Mus musculus Cp, Ceruloplasmin (entries 1 to 183 of 367)

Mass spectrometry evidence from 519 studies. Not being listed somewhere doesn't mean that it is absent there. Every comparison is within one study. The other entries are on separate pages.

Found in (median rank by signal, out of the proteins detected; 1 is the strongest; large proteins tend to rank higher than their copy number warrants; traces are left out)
synovial fluid; #18 of 2000 (1 study)
ascites; #18 of 1500 (2 studies, 17 to 19)
afferent mesenteric lymph; #13 of 330 (1 study)
mammary xenograft tumor (Homo sapiens with Mus musculus); #67 of 8100 (1 study)
efferent mesenteric lymph; #15 of 350 (1 study)
blood plasma (Mus musculus with Candida albicans); #18 of 450 (1 study)
cerebrospinal fluid; #32 of 900 (8 studies, middle half 23 to 52)
blood serum; #21 of 350 (7 studies, 6 to 33)
bronchoalveolar lavage fluid; #23 of 320 (5 studies, 17 to 86)
blood plasma; #34 of 440 (19 studies, middle half 27 to 36)
peritoneal fluid; #25 of 160 (1 study)
brain interstitial fluid; #51 of 510 (1 study)
gonadal white adipose tissue; #76 of 1000 (1 study)
nucleus pulposus; #200 of 4300 (1 study)
subcutaneous white adipose tissue; #240 of 6100 (3 studies, 230 to 320)
urine; #77 of 610 (5 studies, 50 to 270)
diaphragm; #280 of 6100 (1 study)
abscess interface (Mus musculus with Staphylococcus aureus); #170 of 2200 (1 study)
epididymal white adipose tissue; #270 of 4800 (5 studies, 57 to 330)
gonadal adipose tissue; #320 of 6400 (1 study)
mesangial cells; #250 of 3500 (1 study)
subcutaneous adipose tissue; #340 of 6200 (2 studies, 190 to 490)
visceral adipose tissue; #350 of 6300 (2 studies, 250 to 450)
sciatic nerve; #350 of 6400 (5 studies, 110 to 430)
LM3 cells; #350 of 5800 (1 study)
kidney (Mus musculus with Mouse kidney parvovirus); #220 of 2100 (1 study)
pancreatic ductal adenocarcinoma xenograft (Homo sapiens with Mus musculus); #270 of 2800 (1 study)
amniotic fluid; #120 of 530 (1 study)
kidney cortex; #230 of 1800 (1 study)
circle of Willis; #340 of 4000 (1 study)
glomeruli; #540 of 9700 (1 study)
seminal vesicle; #140 of 560 (1 study)
kidney glomerulus; #600 of 8800 (1 study)
lung fibroblasts; #540 of 7100 (1 study)
heart infarct border zone; #350 of 2900 (1 study)
saliva; #350 of 2700 (1 study)
reprogrammed hepatocytes; #420 of 3800 (1 study)
EpH4 cells; #290 of 1800 (1 study)
blood myeloid cells; #540 of 6000 (1 study)
oral lavage; #100 of 200 (1 study)
neuroblastoma tumor; #660 of 8200 (2 studies, 580 to 740)
kidney abscess (Mus musculus with Staphylococcus aureus); #340 of 2100 (1 study)
lung; #530 of 5000 (22 studies, middle half 160 to 770)
left atrium; #540 of 5300 (2 studies, 270 to 820)
right atrium; #570 of 5500 (2 studies, 260 to 870)
alveolar type 2 cells; #480 of 3700 (1 study)
dorsal root ganglion; #710 of 7900 (3 studies, 320 to 920)
superior mesenteric artery; #410 of 2400 (1 study)
skin; #430 of 2700 (3 studies, 350 to 2000)
thoracic aorta; #740 of 7900 (1 study)
neural retina; #660 of 6200 (2 studies, 410 to 920)
adipose tissue; #690 of 6500 (1 study)
rectus femoris muscle; #470 of 2700 (1 study)
cerebral microvessels; #430 of 2300 (1 study)
muscle; #540 of 3500 (2 studies, 340 to 740)
cecal submucosal edema; #420 of 2100 (1 study)
aorta; #550 of 3600 (5 studies, 300 to 1400)
lung tumor; #660 of 5000 (2 studies, 210 to 1100)
heart; #560 of 3400 (34 studies, middle half 440 to 950)
cortical astrocytes; #600 of 3900 (2 studies, 400 to 800)
retina; #540 of 3100 (15 studies, middle half 330 to 830)
cochlea; #370 of 1300 (1 study)
spleen; #870 of 7000 (10 studies, middle half 610 to 1200)
heart left ventricle; #520 of 2500 (6 studies, 390 to 1700)
forebrain; #920 of 7600 (1 study)
podocytes; #780 of 5500 (2 studies, 180 to 1400)
muscle satellite cells; #560 of 2700 (1 study)
skin fibroblasts; #810 of 5400 (1 study)
glomerulus; #920 of 6100 (5 studies, 320 to 2800)
pulmonary artery smooth muscle cells; #570 of 2200 (1 study)
ovary; #1000 of 6900 (2 studies, 710 to 1300)
paw skin; #1000 of 6900 (2 studies, 930 to 1100)
bone marrow; #1100 of 7600 (2 studies, 610 to 1600)
left ventricle; #850 of 4600 (7 studies, 190 to 1500)
testis; #960 of 5500 (8 studies, middle half 780 to 1300)
cornea; #440 of 1100 (1 study)
right ventricle; #920 of 4800 (4 studies, 500 to 1500)
gonadal white adipocytes; #1200 of 7600 (1 study)
cardiomyocytes; #1000 of 5800 (2 studies, 810 to 1200)
back skin dermis; #600 of 1900 (1 study)
skeletal muscle; #820 of 3500 (14 studies, middle half 660 to 1100)
kidney; #1000 of 5100 (25 studies, middle half 650 to 1200)
brown adipose tissue; #900 of 3800 (12 studies, middle half 670 to 1100)
liver; #1000 of 4800 (87 studies, middle half 670 to 1300)
dorsal root ganglion macrophages; #680 of 1900 (1 study)
submandibular gland; #990 of 3900 (1 study)
cecal contents (microbial community with Mus musculus); #680 of 1800 (1 study)
hippocampal slice culture; #660 of 1700 (1 study)
jejunum; #1400 of 7600 (2 studies, 1100 to 1700)
aortic arch; #720 of 1900 (2 studies, 200 to 1200)
sublingual gland; #1000 of 3900 (1 study)
cortical cultures; #1100 of 4200 (1 study)
neural stem cells; #1100 of 4000 (1 study)
hepatocytes; #1300 of 5300 (4 studies, 810 to 2700)
colon (Mus musculus with Citrobacter rodentium); #1300 of 4700 (1 study)
large intestine; #1600 of 7300 (1 study)
spinal cord neural stem cells; #1400 of 5400 (1 study)
soleus muscle; #1300 of 4500 (6 studies, 460 to 1800)
back skin; #1200 of 3600 (1 study)
stomach; #1800 of 7700 (3 studies, 1600 to 2900)
small intestine; #1600 of 6000 (2 studies, 1200 to 2100)
reticulocytes; #1000 of 2500 (1 study)
dentate gyrus; #1500 of 4700 (1 study)
primary hepatocytes; #1500 of 4900 (2 studies, 900 to 2100)
pancreas; #1800 of 7000 (3 studies, 410 to 1900)
colon; #1400 of 4400 (8 studies, middle half 990 to 1700)
AML12 cells; #1700 of 5800 (2 studies, 1000 to 2300)
thalamus; #2100 of 8800 (1 study)
tear fluid; #730 of 1100 (1 study)
forepaw; #1300 of 3500 (1 study)
fetal liver HSPCs; #1400 of 3800 (1 study)
small mesenteric artery; #750 of 1100 (1 study)
ear dermis; #1000 of 2000 (1 study)
prefrontal cortex; #1800 of 6200 (3 studies, 1500 to 3400)
ileum; #1400 of 3800 (2 studies, 480 to 2400)
tendon; #1300 of 3000 (2 studies, 700 to 1900)
cecum; #1500 of 4200 (1 study)
gastrocnemius muscle; #1300 of 3100 (6 studies, 770 to 2000)
quadriceps muscle; #1400 of 3100 (3 studies, 1200 to 2100)
hippocampal graft (Homo sapiens with Mus musculus); #2100 of 7600 (1 study)
alveolar macrophages; #1600 of 4000 (1 study)
lens; #1400 of 3100 (2 studies)
spinal cord; #1500 of 3400 (4 studies, 1300 to 1700)
sperm; #1700 of 4200 (3 studies, 1500 to 1700)
brain endothelial cells; #1700 of 4300 (5 studies, 100 to 2500)
spinal cord macrophages; #2500 of 8400 (1 study)
primary neurons; #2600 of 9200 (1 study)
aortic root; #1300 of 2400 (1 study)
calvaria; #1900 of 4600 (1 study)
frontal cortex; #2100 of 5400 (2 studies, 250 to 3900)
thymus; #2500 of 7900 (2 studies, 1900 to 3100)
cortical cultures (Mus musculus with Human alphaherpesvirus 1); #1900 of 4100 (1 study)
muscle-tendon junction; #1700 of 3400 (1 study)
iKras PDAC cells; #2100 of 5100 (1 study)
liver endothelial cells; #1900 of 4100 (1 study)
prostate; #1700 of 3100 (2 studies, 1100 to 2300)
tibialis anterior muscle; #1500 of 2500 (2 studies, 1200 to 1900)
brain; #2400 of 6000 (21 studies, middle half 1700 to 2800)
microglia; #2700 of 7400 (3 studies, 2200 to 3900)
hypothalamus; #2500 of 6300 (5 studies, 2200 to 3800)
intestine; #2700 of 7600 (3 studies, 710 to 3600)
lens fiber cells; #1500 of 2300 (1 study)
astrocytes; #2600 of 6800 (2 studies, 1700 to 3600)
femur; #1900 of 3700 (2 studies, 650 to 3200)
olfactory bulb; #2200 of 4800 (2 studies, 1200 to 3200)
lung neutrophils; #2100 of 4200 (1 study)
colon epithelial cells; #2800 of 7700 (1 study)
mIMCD3 cells; #2400 of 5400 (1 study)
proximal colon; #2600 of 5900 (1 study)
C2C12 myotubes; #2400 of 5400 (2 studies, 1500 to 3400)
spinal cord stem cell cultures; #3000 of 7700 (1 study)
cerebral cortex; #2600 of 5800 (6 studies, 990 to 4100)
GT1-7 cells; #2100 of 3700 (1 study)
cerebellum; #2700 of 5700 (6 studies, 1500 to 4000)
kidney medullary cells; #2400 of 4200 (1 study)
distal colon; #2900 of 6000 (1 study)
liver sinusoidal endothelial cells; #3000 of 6500 (1 study)
splenic red pulp macrophages; #3000 of 6400 (1 study)
hippocampus; #2600 of 4800 (17 studies, middle half 1500 to 3600)
forearm bone; #3100 of 6400 (1 study)
cortico-hippocampal neurons; #2500 of 3800 (1 study)
primary myoblasts; #3200 of 6000 (1 study)
pelvis; #3300 of 6100 (1 study)
liver-recruited macrophages; #3000 of 4600 (1 study)
tenocytes; #3500 of 6200 (1 study)
peritoneal macrophages; #3700 of 6800 (1 study)
fibroblasts; #3100 of 4800 (1 study)
embryonic fibroblasts; #4000 of 7700 (1 study)
MEF cells; #3400 of 5100 (1 study)
cortex; #3900 of 6700 (1 study)
pancreatic cancer organoids; #3500 of 5100 (1 study)
striatum; #4400 of 7800 (3 studies, 3800 to 4900)
kidney tubules; #3900 of 5600 (1 study)
hepatoma cells; #5100 of 8600 (1 study)
C2C12 cells; #4800 of 7200 (1 study)

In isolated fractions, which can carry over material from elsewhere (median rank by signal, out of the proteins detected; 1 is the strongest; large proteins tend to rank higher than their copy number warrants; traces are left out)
reprogrammed hepatocytes, culture medium; #4 of 1700 (1 study)
Renca cells, extracellular vesicles; #8 of 840 (1 study)
primary hepatocytes, culture medium; #16 of 2900 (1 study)
cerebrospinal fluid, depleted of abundant proteins; #10 of 220 (1 study)
AML12 cells, extracellular vesicles; #13 of 240 (1 study)
blood serum, glycoprotein enrichment; #22 of 600 (1 study)
pancreatic cancer cells, culture medium; #53 of 2800 (1 study)
hepatocytes, culture medium; #44 of 1400 (1 study)